5574633 (Mitochondrial solute carrier protein), Aedes aegypti

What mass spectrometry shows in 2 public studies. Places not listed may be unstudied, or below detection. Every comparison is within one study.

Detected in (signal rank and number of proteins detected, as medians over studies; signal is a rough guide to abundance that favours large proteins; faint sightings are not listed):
testis (Aedes aegypti with Wolbachia pipientis) [rank 410 of 2400 (1 study)]
Aag-2 cells [rank 700 of 1400 (1 study)]

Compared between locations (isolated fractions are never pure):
early embryo vs testis [Aedes aegypti]: 5.6× lower (n=3)